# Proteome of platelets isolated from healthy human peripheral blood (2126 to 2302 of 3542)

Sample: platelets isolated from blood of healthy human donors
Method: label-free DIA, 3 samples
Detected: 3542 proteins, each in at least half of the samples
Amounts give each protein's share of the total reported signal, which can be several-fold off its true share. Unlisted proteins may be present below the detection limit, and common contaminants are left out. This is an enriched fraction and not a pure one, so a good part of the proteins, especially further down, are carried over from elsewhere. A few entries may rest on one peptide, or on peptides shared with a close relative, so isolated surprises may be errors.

| Rank | Gene name | Name | Share (ppm) | Known location |
| --- | --- | --- | --- | --- |
| 2126 | FYCO1 | FYVE and coiled-coil domain-containing protein 1 | 21 | cytoplasmic vesicle and autophagosome |
| 2127 | SCN1A/SCN4A/SCN5A/… | Sodium channel protein type 1 subunit alpha | 21 | cell membrane |
| 2128 | MADD | MAP kinase-activating death domain protein | 21 | cell membrane and cytoplasm |
| 2129 | CLSTN1 | Calsyntenin-1 | 21 | postsynaptic cell membrane and endoplasmic reticulum |
| 2130 | RTRAF | RNA transcription, translation and transport factor protein | 21 | nucleus and cytoplasm |
| 2131 | PPP1R3D | Protein phosphatase 1 regulatory subunit 3D | 21 |  |
| 2132 | COX7A2 | Cytochrome c oxidase subunit 7A2, mitochondrial | 21 | mitochondrion |
| 2133 | BDH1 | D-beta-hydroxybutyrate dehydrogenase, mitochondrial | 21 | mitochondrion |
| 2134 | VPS36 | Vacuolar protein-sorting-associated protein 36 | 21 | cytoplasm and endosome |
| 2135 | NAGA | Alpha-N-acetylgalactosaminidase | 21 | lysosome |
| 2136 | KATNB1 | Katanin p80 WD40 repeat-containing subunit B1 | 21 | cytoplasm and cytoskeleton |
| 2137 | EIF3E | Eukaryotic translation initiation factor 3 subunit E | 21 | cytoplasm and nucleus |
| 2138 | BICD2 | Protein bicaudal D homolog 2 | 21 | Golgi and cytoplasm |
| 2139 | ARF5 | ADP-ribosylation factor 5 | 21 | Golgi and cytoplasm |
| 2140 | VPS52 | Vacuolar protein sorting-associated protein 52 homolog | 21 | Golgi and endosome membrane |
| 2141 | ATP6AP2 | Renin receptor | 21 | endoplasmic reticulum and lysosome |
| 2142 | EIF5 | Eukaryotic translation initiation factor 5 | 21 | cytoplasm |
| 2143 | PZP | Pregnancy zone protein | 21 | secreted |
| 2144 | GGACT | Gamma-glutamylaminecyclotransferase | 21 |  |
| 2145 | ARL15 | ADP-ribosylation factor-like protein 15 | 21 |  |
| 2146 | PPA1 | Inorganic pyrophosphatase | 21 | cytoplasm |
| 2147 | CPB2 | Carboxypeptidase B2 | 21 | secreted |
| 2148 | TFPI | Tissue factor pathway inhibitor | 21 | secreted and microsome membrane |
| 2149 | COX7A2L | Cytochrome c oxidase subunit 7A2-like, mitochondrial | 21 | mitochondrion |
| 2150 | PPP6R3 | Serine/threonine-protein phosphatase 6 regulatory subunit 3 | 21 | cytoplasm and nucleus |
| 2151 | EXOC2 | Exocyst complex component 2 | 21 | midbody and midbody ring |
| 2152 | ITSN2 | Intersectin-2 | 21 | cytoplasm |
| 2153 | ANKRD13D | Ankyrin repeat domain-containing protein 13D | 21 | cell membrane and late endosome |
| 2154 | TRAPPC4 | Trafficking protein particle complex subunit 4 | 21 | postsynaptic cell membrane and Golgi |
| 2155 | RRAGB/RRAGA | Ras-related GTP-binding protein B | 21 | cytoplasm and lysosome |
| 2156 | ARHGAP4 | Rho GTPase-activating protein 4 | 20 | cytoplasm |
| 2157 | STAB1 | Stabilin-1 | 20 | membrane |
| 2158 | LPCAT3 | Lysophospholipid acyltransferase 5 | 20 | endoplasmic reticulum |
| 2159 | OGT | UDP-N-acetylglucosamine--peptide N-acetylglucosaminyltransferase 110 kDa subunit | 20 | nucleus and cytoplasm |
| 2160 | RHOT1 | Mitochondrial Rho GTPase 1 | 20 | mitochondrion |
| 2161 | CELF2 | CUGBP Elav-like family member 2 | 20 | nucleus and cytoplasm |
| 2162 | CDKN2D | Cyclin-dependent kinase 4 inhibitor D | 20 | nucleus and cytoplasm |
| 2163 | TTLL12 | Tubulin--tyrosine ligase-like protein 12 | 20 | cytoplasm and midbody |
| 2164 | DOCK10 | Dedicator of cytokinesis protein 10 | 20 | nucleus and cytoplasm |
| 2165 | NUMB | Protein numb homolog | 20 | cell membrane and endosome membrane |
| 2166 | ADAM9 | Disintegrin and metalloproteinase domain-containing protein 9 | 20 | cell membrane and secreted |
| 2167 | ACOT9 | Acyl-coenzyme A thioesterase 9, mitochondrial | 20 | mitochondrion |
| 2168 | FARSA | Phenylalanine--tRNA ligase alpha subunit | 20 | cytoplasm |
| 2169 | IGKV1-12/IGKV1D-12 | Immunoglobulin kappa variable 1-12 | 20 | secreted and cell membrane |
| 2170 | SLC37A1 | Glucose-6-phosphate exchanger SLC37A1 | 20 | endoplasmic reticulum |
| 2171 | C1S | Complement C1s subcomponent | 20 | secreted and cell surface |
| 2172 | FYN | Tyrosine-protein kinase Fyn | 20 | cytoplasm and nucleus |
| 2173 | PELO | Protein pelota homolog | 20 | cytoplasm |
| 2174 | CC2D1A | Coiled-coil and C2 domain-containing protein 1A | 20 | cytoplasm and nucleus |
| 2175 | IKBKG | NF-kappa-B essential modulator | 20 | cytoplasm and nucleus |
| 2176 | PDPR | Pyruvate dehydrogenase phosphatase regulatory subunit, mitochondrial | 20 | mitochondrion |
| 2177 | INPPL1 | Phosphatidylinositol 3,4,5-trisphosphate 5-phosphatase 2 | 20 | cytoplasm and cytosol |
| 2178 | PUDP | Pseudouridine-5'-phosphatase | 20 |  |
| 2179 | CAPN7 | Calpain-7 | 20 | nucleus |
| 2180 | MYO1G | Unconventional myosin-Ig | 20 | cell membrane and cell projection |
| 2181 | NSFL1C | NSFL1 cofactor p47 | 20 | nucleus and Golgi |
| 2182 | VPS45 | Vacuolar protein sorting-associated protein 45 | 20 | Golgi and endosome membrane |
| 2183 | DNAJC7 | DnaJ homolog subfamily C member 7 | 20 | cytoplasm and nucleus |
| 2184 | UBXN1 | UBX domain-containing protein 1 | 20 | cytoplasm |
| 2185 | ASL | Argininosuccinate lyase | 20 |  |
| 2186 | GDPD1 | Lysophospholipase D GDPD1 | 20 | cytoplasm and membrane |
| 2187 | CNPY2 | Protein canopy homolog 2 | 20 | endoplasmic reticulum |
| 2188 | TTC5 | Tetratricopeptide repeat protein 5 | 20 | nucleus and cytoplasm |
| 2189 | PRKAG1 | 5'-AMP-activated protein kinase subunit gamma-1 | 20 |  |
| 2190 | NDUFA4 | Cytochrome c oxidase subunit NDUFA4 | 20 | mitochondrion |
| 2191 | TTYH3 | Protein tweety homolog 3 | 20 | cell membrane |
| 2192 | REXO2 | Oligoribonuclease, mitochondrial | 20 | mitochondrion and cytoplasm |
| 2193 | STX8 | Syntaxin-8 | 20 | membrane |
| 2194 | ITPA | Inosine triphosphate pyrophosphatase | 20 | cytoplasm |
| 2195 | BDNF | Neurotrophic factor BDNF precursor form | 20 | secreted |
| 2196 | ARAF | Serine/threonine-protein kinase A-Raf | 20 |  |
| 2197 | VTI1B | Vesicle transport through interaction with t-SNAREs homolog 1B | 20 | early endosome membrane and late endosome membrane |
| 2198 | VPS37C | Vacuolar protein sorting-associated protein 37C | 19 | late endosome membrane |
| 2199 | PDLIM7 | PDZ and LIM domain protein 7 | 19 | cytoplasm and cytoskeleton |
| 2200 | ADAMDEC1 | ADAM DEC1 | 19 | secreted |
| 2201 | MYO9B | Unconventional myosin-IXb | 19 | cytoplasm and cell cortex |
| 2202 | CD2AP | CD2-associated protein | 19 | cytoplasm and cytoskeleton |
| 2203 | FNTA | Protein farnesyltransferase/geranylgeranyltransferase type-1 subunit alpha | 19 |  |
| 2204 | PFDN4 | Prefoldin subunit 4 | 19 | nucleus and cytoplasm |
| 2205 | ZBTB8OS | Protein archease | 19 |  |
| 2206 | ENPP4 | Bis(5'-adenosyl)-triphosphatase ENPP4 | 19 | cell membrane |
| 2207 | MAN2A2 | Alpha-mannosidase 2x | 19 | Golgi |
| 2208 | HNRNPDL | Heterogeneous nuclear ribonucleoprotein D-like | 19 | nucleus and cytoplasm |
| 2209 | CTNND1 | Catenin delta-1 | 19 | cell junction and adherens junction |
| 2210 | MYCBP2 | E3 ubiquitin-protein ligase MYCBP2 | 19 | nucleus and cell projection |
| 2211 | KARS1 | Lysine--tRNA ligase | 19 | cytoplasm and cytosol |
| 2212 | SCP2 | Sterol carrier protein 2 | 19 | peroxisome and cytoplasm |
| 2213 | RPS6 | Small ribosomal subunit protein eS6 | 19 | cytoplasm and nucleus |
| 2214 | GALT | Galactose-1-phosphate uridylyltransferase | 19 |  |
| 2215 | ATP2B4 | Plasma membrane calcium-transporting ATPase 4 | 19 | cell membrane and cell projection |
| 2216 | PTGR3 | Prostaglandin reductase 3 | 19 | peroxisome |
| 2217 | EXOC7 | Exocyst complex component 7 | 19 | cytoplasm and cytosol |
| 2218 | EIF3A | Eukaryotic translation initiation factor 3 subunit A | 19 | cytoplasm |
| 2219 | MINK1 | Misshapen-like kinase 1 | 19 | cytoplasm and postsynaptic density |
| 2220 | AIMP2 | Aminoacyl tRNA synthase complex-interacting multifunctional protein 2 | 19 | cytoplasm and cytosol |
| 2221 | ZFAND1 | AN1-type zinc finger protein 1 | 19 | cytoplasm and stress granule |
| 2222 | PPP6R1 | Serine/threonine-protein phosphatase 6 regulatory subunit 1 | 19 | cytoplasm |
| 2223 | RIN3 | Ras and Rab interactor 3 | 19 | cytoplasm and cytoplasmic vesicle |
| 2224 | CPT2 | Carnitine O-palmitoyltransferase 2, mitochondrial | 19 | mitochondrion |
| 2225 | EXOC3L4 | Exocyst complex component 3-like protein 4 | 19 |  |
| 2226 | TUBGCP4 | Gamma-tubulin complex component 4 | 19 | cytoplasm and cytoskeleton |
| 2227 | LETM1 | Mitochondrial proton/calcium exchanger protein | 19 | mitochondrion |
| 2228 | DNAJB6 | DnaJ homolog subfamily B member 6 | 19 | cytoplasm and perinuclear region |
| 2229 | SERPINF1 | Pigment epithelium-derived factor | 19 | secreted and melanosome |
| 2230 | SHARPIN | Sharpin | 19 | cytoplasm and cytosol |
| 2231 | OSBPL6 | Oxysterol-binding protein-related protein 6 | 19 | cytoplasm and cytosol |
| 2232 | GLTP | Glycolipid transfer protein | 19 | cytoplasm |
| 2233 | PRKAR1B | cAMP-dependent protein kinase type I-beta regulatory subunit | 19 | cell membrane |
| 2234 | CHRAC1 | Chromatin accessibility complex protein 1 | 19 | nucleus |
| 2235 | MSRA | Mitochondrial peptide methionine sulfoxide reductase | 19 | mitochondrion and cytoplasm |
| 2236 | TMEM33 | Transmembrane protein 33 | 19 | endoplasmic reticulum and melanosome |
| 2237 | MACROD1 | ADP-ribose glycohydrolase MACROD1 | 19 | nucleus |
| 2238 | RNASEL | 2-5A-dependent ribonuclease | 19 | cytoplasm and mitochondrion |
| 2239 | GYS1 | Glycogen [starch] synthase, muscle | 19 |  |
| 2240 | MTMR2 | Phosphatidylinositol-3,5-bisphosphate 3-phosphatase MTMR2 | 19 | cytoplasm and early endosome membrane |
| 2241 | AIFM1 | Apoptosis-inducing factor 1, mitochondrial | 19 | mitochondrion and cytoplasm |
| 2242 | NKIRAS2 | NF-kappa-B inhibitor-interacting Ras-like protein 2 | 19 | cytoplasm |
| 2243 | SNX4 | Sorting nexin-4 | 19 | early endosome membrane |
| 2244 | IRAG2 | Inositol 1,4,5-triphosphate receptor associated 2 | 19 | cytoplasm and endoplasmic reticulum |
| 2245 | MLKL | Mixed lineage kinase domain-like protein | 19 | cytoplasm and cell membrane |
| 2246 | ARHGEF6 | Rho guanine nucleotide exchange factor 6 | 19 | cell projection and lamellipodium |
| 2247 | MTM1 | Myotubularin | 18 | cytoplasm and cell membrane |
| 2248 | RAP2A | Ras-related protein Rap-2a | 18 | midbody and cell projection |
| 2249 | MPL | Thrombopoietin receptor | 18 | cell membrane and Golgi |
| 2250 | RMDN3 | Regulator of microtubule dynamics protein 3 | 18 | mitochondrion and cytoplasm |
| 2251 | KSR1 | Kinase suppressor of Ras 1 | 18 | cytoplasm and membrane |
| 2252 | AKT1 | RAC-alpha serine/threonine-protein kinase | 18 | cytoplasm and nucleus |
| 2253 | MIOS | GATOR2 complex protein MIOS | 18 | lysosome |
| 2254 | VPS51 | Vacuolar protein sorting-associated protein 51 homolog | 18 | Golgi and recycling endosome |
| 2255 | RIOK3 | Serine/threonine-protein kinase RIO3 | 18 | cytoplasm |
| 2256 | CTSW | Cathepsin W | 18 | endoplasmic reticulum |
| 2257 | TOM1L1 | TOM1-like protein 1 | 18 | Golgi and endosome membrane |
| 2258 | FNBP1L | Formin-binding protein 1-like | 18 | cytoplasm and cytoskeleton |
| 2259 | KTN1 | Kinectin | 18 | endoplasmic reticulum |
| 2260 | MRPS23 | Small ribosomal subunit protein mS23 | 18 | mitochondrion |
| 2261 | PRKAB1 | 5'-AMP-activated protein kinase subunit beta-1 | 18 |  |
| 2262 | RENBP | N-acylglucosamine 2-epimerase | 18 |  |
| 2263 | PREB | Guanine nucleotide-exchange factor SEC12 | 18 | endoplasmic reticulum and nucleus |
| 2264 | FAM234A | Protein FAM234A | 18 | membrane |
| 2265 | CDS2 | Phosphatidate cytidylyltransferase 2 | 18 | endoplasmic reticulum |
| 2266 | HS1BP3 | HCLS1-binding protein 3 | 18 |  |
| 2267 | TNFAIP8L2 | Tumor necrosis factor alpha-induced protein 8-like protein 2 | 18 | cytoplasm and nucleus |
| 2268 | CERT1 | Ceramide transfer protein | 18 | cytoplasm and Golgi |
| 2269 | FARS2 | Phenylalanine--tRNA ligase, mitochondrial | 18 | mitochondrion |
| 2270 | NDUFA7 | NADH dehydrogenase [ubiquinone] 1 alpha subcomplex subunit 7 | 18 | mitochondrion |
| 2271 | NCSTN | Nicastrin | 18 | membrane and cytoplasmic vesicle membrane |
| 2272 | INPP5B | Type II inositol 1,4,5-trisphosphate 5-phosphatase | 18 | cytoplasm and cytosol |
| 2273 | UBAC2 | Ubiquitin-associated domain-containing protein 2 | 18 | endoplasmic reticulum |
| 2274 | PTRH2 | Peptidyl-tRNA hydrolase 2, mitochondrial | 18 | mitochondrion |
| 2275 | ARHGAP35 | Rho GTPase-activating protein 35 | 18 | cytoplasm and cytoskeleton |
| 2276 | RGS6 | Regulator of G-protein signaling 6 | 18 | cytoplasm and cytosol |
| 2277 | TK2 | Thymidine kinase 2, mitochondrial | 18 | mitochondrion |
| 2278 | PDE3A | cGMP-inhibited 3',5'-cyclic phosphodiesterase 3A | 18 | membrane and cytoplasm |
| 2279 | TOR1AIP2 | Torsin-1A-interacting protein 2 | 18 | endoplasmic reticulum and nucleus |
| 2280 | PDCD5 | Programmed cell death protein 5 | 18 |  |
| 2281 | ALDH5A1 | Succinate-semialdehyde dehydrogenase, mitochondrial | 18 | mitochondrion |
| 2282 | MPDU1 | Mannose-P-dolichol utilization defect 1 protein | 18 | membrane |
| 2283 | HAGH | Hydroxyacylglutathione hydrolase, mitochondrial | 18 | mitochondrion and cytoplasm |
| 2284 | TRAPPC9 | Trafficking protein particle complex subunit 9 | 18 | Golgi and endoplasmic reticulum |
| 2285 | PHKB | Phosphorylase b kinase regulatory subunit beta | 18 | cell membrane |
| 2286 | RHBDF2 | Inactive rhomboid protein 2 | 18 | endoplasmic reticulum and cell membrane |
| 2287 | OAS3 | 2'-5'-oligoadenylate synthase 3 | 18 | cytoplasm and nucleus |
| 2288 | TNPO3 | Transportin-3 | 18 | nucleus and cytoplasm |
| 2289 | IDI1 | Isopentenyl-diphosphate Delta-isomerase 1 | 18 | peroxisome |
| 2290 | TSPAN15 | Tetraspanin-15 | 18 | cell membrane and late endosome membrane |
| 2291 | KCNAB2 | Voltage-gated potassium channel subunit beta-2 | 18 | cytoplasm and membrane |
| 2292 | MAT2A | S-adenosylmethionine synthase isoform type-2 | 18 |  |
| 2293 | PAPSS1 | Bifunctional 3'-phosphoadenosine 5'-phosphosulfate synthase 1 | 18 |  |
| 2294 | C11orf68 | UPF0696 protein C11orf68 | 18 |  |
| 2295 | MTSS1 | Protein MTSS 1 | 18 | cytoplasm and cytoskeleton |
| 2296 | ATG7 | Ubiquitin-like modifier-activating enzyme ATG7 | 18 | cytoplasm and preautophagosomal structure |
| 2297 | UBE2V2 | Ubiquitin-conjugating enzyme E2 variant 2 | 18 |  |
| 2298 | HSDL2 | Hydroxysteroid dehydrogenase-like protein 2 | 18 | peroxisome and mitochondrion |
| 2299 | GNAI3 | Guanine nucleotide-binding protein G(i) subunit alpha-3 | 18 | cytoplasm and cell membrane |
| 2300 | CNOT1 | CCR4-NOT transcription complex subunit 1 | 18 | cytoplasm and p-body |
| 2301 | PARP10 | Protein mono-ADP-ribosyltransferase PARP10 | 17 | nucleus and nucleolus |
| 2302 | GGA3 | ADP-ribosylation factor-binding protein GGA3 | 17 | Golgi and endosome membrane |